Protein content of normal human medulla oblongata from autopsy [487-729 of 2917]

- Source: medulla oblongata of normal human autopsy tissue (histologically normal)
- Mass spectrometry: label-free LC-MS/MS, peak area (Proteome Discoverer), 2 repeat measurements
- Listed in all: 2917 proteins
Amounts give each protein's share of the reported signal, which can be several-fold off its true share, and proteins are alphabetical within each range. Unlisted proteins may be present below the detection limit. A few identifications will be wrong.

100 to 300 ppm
AARS1 (Alanine--tRNA ligase, cytoplasmic) [P49588]; ABHD10 (Palmitoyl-protein thioesterase ABHD10, mitochondrial) [Q9NUJ1]; ACOT1 (Acyl-coenzyme A thioesterase 1) [Q86TX2]; ACTN1 (Alpha-actinin-1) [P12814]; ADD2 (Beta-adducin) [P35612]; AHNAK (Neuroblast differentiation-associated protein AHNAK) [Q09666]; AK3 (GTP:AMP phosphotransferase AK3, mitochondrial) [Q9UIJ7]; AK5 (Adenylate kinase isoenzyme 5) [Q9Y6K8]; AKAP12 (A-kinase anchor protein 12) [Q02952]; ALAD (Delta-aminolevulinic acid dehydratase) [P13716]; ALCAM (CD166 antigen) [Q13740]; ALDH1L2 (Mitochondrial 10-formyltetrahydrofolate dehydrogenase) [Q3SY69]; ANKRD26 (Ankyrin repeat domain-containing protein 26) [Q9UPS8]; AP1B1 (AP-1 complex subunit beta-1) [Q10567]; AP2A1 (AP-2 complex subunit alpha-1) [O95782]; AP2A2 (AP-2 complex subunit alpha-2) [O94973]; APEH (Acylamino-acid-releasing enzyme) [P13798]; ARF4 (ADP-ribosylation factor 4) [P18085]; ARL3 (ADP-ribosylation factor-like protein 3) [P36405]; ARL6IP5 (PRA1 family protein 3) [O75915]; ARPC4 (Actin-related protein 2/3 complex subunit 4) [P59998]; ASAH1 (Acid ceramidase) [Q13510]; ATIC (Bifunctional purine biosynthesis protein ATIC) [P31939]; ATOX1 (Copper transport protein ATOX1) [O00244].
ATP2A3 (Sarcoplasmic/endoplasmic reticulum calcium ATPase 3) [Q93084]; ATP2B1 (Plasma membrane calcium-transporting ATPase 1) [P20020]; ATP2B4 (Plasma membrane calcium-transporting ATPase 4) [P23634]; ATP5F1C (ATP synthase F(1) complex subunit gamma, mitochondrial) [P36542]; ATP5MG (ATP synthase F(0) complex subunit g, mitochondrial) [O75964]; ATP6V0A1 (V-type proton ATPase 116 kDa subunit a 1) [Q93050]; ATP6V1B1 (V-type proton ATPase subunit B, kidney isoform) [P15313]; BAG3 (BAG family molecular chaperone regulator 3) [O95817]; BCAS1 (Breast carcinoma-amplified sequence 1) [O75363]; BLVRA (Biliverdin reductase A) [P53004]; C4A (Complement C4-A) [P0C0L4]; C4B (Complement C4-B) [P0C0L5]; CADM3 (Cell adhesion molecule 3) [Q8N126]; CADM4 (Cell adhesion molecule 4) [Q8NFZ8]; CAMK2B (Calcium/calmodulin-dependent protein kinase type II subunit beta) [Q13554]; CAMK2D (Calcium/calmodulin-dependent protein kinase type II subunit delta) [Q13557]; CAP1 (Adenylyl cyclase-associated protein 1) [Q01518]; CAPS (Calcyphosin) [Q13938]; CAPZB (F-actin-capping protein subunit beta) [P47756]; CCT5 (T-complex protein 1 subunit epsilon) [P48643]; CCT7 (T-complex protein 1 subunit eta) [Q99832]; CD59 (CD59 glycoprotein) [P13987]; CENPF (Centromere protein F) [P49454]; CLIC4 (Chloride intracellular channel protein 4) [Q9Y696].
CLTB (Clathrin light chain B) [P09497]; CNRIP1 (CB1 cannabinoid receptor-interacting protein 1) [Q96F85]; COPS6 (COP9 signalosome complex subunit 6) [Q7L5N1]; COTL1 (Coactosin-like protein) [Q14019]; COX4I1 (Cytochrome c oxidase subunit 4 isoform 1, mitochondrial) [P13073]; COX5A (Cytochrome c oxidase subunit 5A, mitochondrial) [P20674]; COX5B (Cytochrome c oxidase subunit 5B, mitochondrial) [P10606]; COX6A1 (Cytochrome c oxidase subunit 6A1, mitochondrial) [P12074]; COX7C (Cytochrome c oxidase subunit 7C, mitochondrial) [P15954]; CROCC (Rootletin) [Q5TZA2]; CRYZ (Quinone oxidoreductase) [Q08257]; CTNNB1 (Catenin beta-1) [P35222]; CTSB (Cathepsin B) [P07858]; CYB5R3 (NADH-cytochrome b5 reductase 3) [P00387]; DAO (D-amino-acid oxidase) [P14920]; DARS1 (Aspartate--tRNA ligase, cytoplasmic) [P14868]; DNM1 (Dynamin-1) [Q05193]; DNM2 (Dynamin-2) [P50570]; DNM3 (Dynamin-3) [Q9UQ16]; DYNLRB1 (Dynein light chain roadblock-type 1) [Q9NP97]; DYNLT3 (Dynein light chain Tctex-type 3) [P51808]; ECH1 (Delta(3,5)-Delta(2,4)-dienoyl-CoA isomerase, mitochondrial) [Q13011]; EEF1B2 (Elongation factor 1-beta) [P24534]; EEF1D (Elongation factor 1-delta) [P29692].
EIF4A1 (Eukaryotic initiation factor 4A-I) [P60842]; EPB41L3 (Band 4.1-like protein 3) [Q9Y2J2]; ERMN (Ermin) [Q8TAM6]; ERP29 (Endoplasmic reticulum resident protein 29) [P30040]; FABP3 (Fatty acid-binding protein, heart) [P05413]; FARSA (Phenylalanine--tRNA ligase alpha subunit) [Q9Y285]; FDPS (Farnesyl pyrophosphate synthase) [P14324]; FGB (Fibrinogen beta chain) [P02675]; FGF1 (Fibroblast growth factor 1) [P05230]; FGG (Fibrinogen gamma chain) [P02679]; FLNA (Filamin-A) [P21333]; FLNC (Filamin-C) [Q14315]; FN3K (Fructosamine-3-kinase) [Q9H479]; GATD3B (Glutamine amidotransferase-like class 1 domain-containing protein 3B, mitochondrial) [A0A0B4J2D5]; GCSH (Glycine cleavage system H protein, mitochondrial) [P23434]; GLO1 (Lactoylglutathione lyase) [Q04760]; GLOD4 (Glyoxalase domain-containing protein 4) [Q9HC38]; GLRX (Glutaredoxin-1) [P35754]; GLTP (Glycolipid transfer protein) [Q9NZD2]; GNAQ (Guanine nucleotide-binding protein G(q) subunit alpha) [P50148]; GNG2 (Guanine nucleotide-binding protein G(I)/G(S)/G(O) subunit gamma-2) [P59768]; GNPDA1 (Glucosamine-6-phosphate deaminase 1) [P46926]; GPD1L (Glycerol-3-phosphate dehydrogenase 1-like protein) [Q8N335]; GPX4 (Phospholipid hydroperoxide glutathione peroxidase GPX4) [P36969].
GRB2 (Growth factor receptor-bound protein 2) [P62993]; GSS (Glutathione synthetase) [P48637]; GYG1 (Glycogenin-1) [P46976]; H1-0 (Histone H1.0) [P07305]; H1-1 (Histone H1.1) [Q02539]; H1-6 (Histone H1t) [P22492]; HACD3 (Very-long-chain (3R)-3-hydroxyacyl-CoA dehydratase 3) [Q9P035]; HADH (Hydroxyacyl-coenzyme A dehydrogenase, mitochondrial) [Q16836]; HAGH (Hydroxyacylglutathione hydrolase, mitochondrial) [Q16775]; HEBP1 (Heme-binding protein 1) [Q9NRV9]; HEPACAM (Hepatic and glial cell adhesion molecule) [Q14CZ8]; HIBADH (3-hydroxyisobutyrate dehydrogenase, mitochondrial) [P31937]; HMGB1 (High mobility group protein B1) [P09429]; HNRNPA2B1 (Heterogeneous nuclear ribonucleoproteins A2/B1) [P22626]; HNRNPC (Heterogeneous nuclear ribonucleoproteins C1/C2) [P07910]; HNRNPDL (Heterogeneous nuclear ribonucleoprotein D-like) [O14979]; HPRT1 (Hypoxanthine-guanine phosphoribosyltransferase) [P00492]; HPX (Hemopexin) [P02790]; HSD17B10 (3-hydroxyacyl-CoA dehydrogenase type-2) [Q99714]; HSDL2 (Hydroxysteroid dehydrogenase-like protein 2) [Q6YN16]; HSPA12B (Heat shock 70 kDa protein 12B) [Q96MM6]; IGHA1 (Immunoglobulin heavy constant alpha 1) [P01876]; IGHG2 (Immunoglobulin heavy constant gamma 2) [P01859]; IGHG4 (Immunoglobulin heavy constant gamma 4) [P01861].
ILF2 (Interleukin enhancer-binding factor 2) [Q12905]; ISOC1 (Isochorismatase domain-containing protein 1) [Q96CN7]; KBTBD11 (Kelch repeat and BTB domain-containing protein 11) [O94819]; KIF5A (Kinesin heavy chain isoform 5A) [Q12840]; KIF5C (Kinesin heavy chain isoform 5C) [O60282]; KRT18 (Keratin, type I cytoskeletal 18) [P05783]; LAMP2 (Lysosome-associated membrane glycoprotein 2) [P13473]; LANCL1 (Glutathione S-transferase LANCL1) [O43813]; LCP1 (Plastin-2) [P13796]; LHPP (Phospholysine phosphohistidine inorganic pyrophosphate phosphatase) [Q9H008]; LMNA (Prelamin-A/C) [P02545]; MACF1 (Microtubule-actin cross-linking factor 1, isoforms 1/2/3/4/5) [Q9UPN3]; MAOA (Amine oxidase [flavin-containing] A) [P21397]; MAP1LC3A (Microtubule-associated protein 1 light chain 3 alpha) [Q9H492]; MAP2 (Microtubule-associated protein 2) [P11137]; MAP4 (Microtubule-associated protein 4) [P27816]; MAPRE3 (Microtubule-associated protein RP/EB family member 3) [Q9UPY8]; MAT2A (S-adenosylmethionine synthase isoform type-2) [P31153]; MT3 (Metallothionein-3) [P25713]; MYL6 (Myosin light polypeptide 6) [P60660]; NADK2 (NAD kinase 2, mitochondrial) [Q4G0N4]; NAP1L1 (Nucleosome assembly protein 1-like 1) [P55209]; NAPA (Alpha-soluble NSF attachment protein) [P54920]; NAPB (Beta-soluble NSF attachment protein) [Q9H115].
NAXD (ATP-dependent (S)-NAD(P)H-hydrate dehydratase) [Q8IW45]; NCDN (Neurochondrin) [Q9UBB6]; NCKAP1L (Nck-associated protein 1-like) [P55160]; NDRG4 (Protein NDRG4) [Q9ULP0]; NDUFS8 (NADH dehydrogenase [ubiquinone] iron-sulfur protein 8, mitochondrial) [O00217]; NDUFV2 (NADH dehydrogenase [ubiquinone] flavoprotein 2, mitochondrial) [P19404]; NEGR1 (Neuronal growth regulator 1) [Q7Z3B1]; NIPSNAP1 (Protein NipSnap homolog 1) [Q9BPW8]; NIT2 (Omega-amidase NIT2) [Q9NQR4]; NME2P1 (Putative nucleoside diphosphate kinase) [O60361]; NPC2 (NPC intracellular cholesterol transporter 2) [P61916]; NRCAM (Neuronal cell adhesion molecule) [Q92823]; NUDT3 (Diphosphoinositol polyphosphate phosphohydrolase 1) [O95989]; OSBPL1A (Oxysterol-binding protein-related protein 1) [Q9BXW6]; OTUB1 (Ubiquitin thioesterase OTUB1) [Q96FW1]; P4HB (Protein disulfide-isomerase) [P07237]; PACSIN1 (Protein kinase C and casein kinase substrate in neurons protein 1) [Q9BY11]; PAFAH1B1 (Platelet-activating factor acetylhydrolase IB subunit beta) [P43034]; PBXIP1 (Pre-B-cell leukemia transcription factor-interacting protein 1) [Q96AQ6]; PDIA4 (Protein disulfide-isomerase A4) [P13667]; PDIA6 (Protein disulfide-isomerase A6) [Q15084]; PDXK (Pyridoxal kinase) [O00764]; PDXP (Chronophin) [Q96GD0]; PFDN2 (Prefoldin subunit 2) [Q9UHV9].
PFKL (ATP-dependent 6-phosphofructokinase, liver type) [P17858]; PFKM (ATP-dependent 6-phosphofructokinase, muscle type) [P08237]; PFKP (ATP-dependent 6-phosphofructokinase, platelet type) [Q01813]; PGLS (6-phosphogluconolactonase) [O95336]; PGM2L1 (Glucose 1,6-bisphosphate synthase) [Q6PCE3]; PLCD1 (1-phosphatidylinositol 4,5-bisphosphate phosphodiesterase delta-1) [P51178]; PLCL1 (Inactive phospholipase C-like protein 1) [Q15111]; PLPP3 (Phospholipid phosphatase 3) [O14495]; PPA1 (Inorganic pyrophosphatase) [Q15181]; PPP1CA (Serine/threonine-protein phosphatase PP1-alpha catalytic subunit) [P62136]; PPP1CB (Serine/threonine-protein phosphatase PP1-beta catalytic subunit) [P62140]; PPP1CC (Serine/threonine-protein phosphatase PP1-gamma catalytic subunit) [P36873]; PPP1R7 (Protein phosphatase 1 regulatory subunit 7) [Q15435]; PTGES3 (Prostaglandin E synthase 3) [Q15185]; PTPN11 (Tyrosine-protein phosphatase non-receptor type 11) [Q06124]; PURA (Transcriptional activator protein Pur-alpha) [Q00577]; RAB2A (Ras-related protein Rab-2A) [P61019]; RAB2B (Ras-related protein Rab-2B) [Q8WUD1]; RAB5A (Ras-related protein Rab-5A) [P20339]; RAB5B (Ras-related protein Rab-5B) [P61020]; RABEP1 (Rab GTPase-binding effector protein 1) [Q15276]; RAP1BL (Ras-related protein Rap-1b-like protein) [A6NIZ1]; RAP1GDS1 (Rap1 GTPase-GDP dissociation stimulator 1) [P52306]; RHOQ (Rho-related GTP-binding protein RhoQ) [P17081].
RPE (Ribulose-phosphate 3-epimerase) [Q96AT9]; RPL14 (Large ribosomal subunit protein eL14) [P50914]; RPL22 (Large ribosomal subunit protein eL22) [P35268]; RPS10 (Small ribosomal subunit protein eS10) [P46783]; RPS27A (Ubiquitin-ribosomal protein eS31 fusion protein) [P62979]; RPS5 (Small ribosomal subunit protein uS7) [P46782]; RPSA (Small ribosomal subunit protein uS2) [P08865]; RUFY3 (Protein RUFY3) [Q7L099]; SEPTIN4 (Septin-4) [O43236]; SEPTIN9 (Septin-9) [Q9UHD8]; SH3BGRL2 (SH3 domain-binding glutamic acid-rich-like protein 2) [Q9UJC5]; SLC4A10 (Sodium-driven chloride bicarbonate exchanger) [Q6U841]; SLC4A8 (Electroneutral sodium bicarbonate exchanger 1) [Q2Y0W8]; SNCA (Alpha-synuclein) [P37840]; SPTB (Spectrin beta chain, erythrocytic) [P11277]; SRSF3 (Serine/arginine-rich splicing factor 3) [P84103]; STX12 (Syntaxin-12) [Q86Y82]; STX1B (Syntaxin-1B) [P61266]; SUMO2 (Small ubiquitin-related modifier 2) [P61956]; SUMO3 (Small ubiquitin-related modifier 3) [P55854]; SV2A (Synaptic vesicle glycoprotein 2A) [Q7L0J3]; SYN2 (Synapsin-2) [Q92777]; SYNGR3 (Synaptogyrin-3) [O43761]; SYPL1 (Synaptophysin-like protein 1) [Q16563].
TCP1 (T-complex protein 1 subunit alpha) [P17987]; THY1 (Thy-1 membrane glycoprotein) [P04216]; TLN1 (Talin-1) [Q9Y490]; TMOD2 (Tropomodulin-2) [Q9NZR1]; TPP1 (Tripeptidyl-peptidase 1) [O14773]; TPR (Nucleoprotein TPR) [P12270]; TPT1 (Translationally-controlled tumor protein) [P13693]; TRIM2 (Tripartite motif-containing protein 2) [Q9C040]; TUBAL3 (Tubulin alpha chain-like 3) [A6NHL2]; TUFM (Elongation factor Tu, mitochondrial) [P49411]; TXNDC17 (Thioredoxin domain-containing protein 17) [Q9BRA2]; UBE2L3 (Ubiquitin-conjugating enzyme E2 L3) [P68036]; UBE2L5 (Ubiquitin-conjugating enzyme E2 L5) [A0A1B0GUS4]; UBE2M (NEDD8-conjugating enzyme Ubc12) [P61081]; UFM1 (Ubiquitin-fold modifier 1) [P61960]; UQCRC2 (Cytochrome b-c1 complex subunit 2, mitochondrial) [P22695]; UQCRQ (Cytochrome b-c1 complex subunit 8) [O14949]; VAPA (Vesicle-associated membrane protein-associated protein A) [Q9P0L0]; VAPB (Vesicle-associated membrane protein-associated protein B/C) [O95292]; VAT1 (Synaptic vesicle membrane protein VAT-1 homolog) [Q99536]; VAT1L (Synaptic vesicle membrane protein VAT-1 homolog-like) [Q9HCJ6]; VDAC1 (Non-selective voltage-gated ion channel VDAC1) [P21796]; VDAC2 (Non-selective voltage-gated ion channel VDAC2) [P45880]; VSNL1 (Visinin-like protein 1) [P62760].
WAPL (Wings apart-like protein homolog) [Q7Z5K2]; XPNPEP3 (Xaa-Pro aminopeptidase 3) [Q9NQH7]; ZZEF1 (Zinc finger ZZ-type and EF-hand domain-containing protein 1) [O43149].